Bos taurus DDX10 – RNA helicase [Q08DT0]

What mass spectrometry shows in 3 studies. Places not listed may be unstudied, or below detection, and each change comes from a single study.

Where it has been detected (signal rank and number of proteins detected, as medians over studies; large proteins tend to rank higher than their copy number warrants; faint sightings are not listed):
• MDBK cells — no. 1600 of 3100 (1 study)
• MDBK cells (Bos taurus with Caprine alphaherpesvirus 1) — no. 1600 of 3100 (1 study)
• granulosa cells — no. 2400 of 4100 (1 study)
• myoblasts — no. 3000 of 4800 (1 study)

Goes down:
• conventional differentiation medium vs undifferentiated myoblasts in myoblast medium, in primary bovine myoblast lines derived from skeletal muscle and expanded in culture: 2.2x (n=2)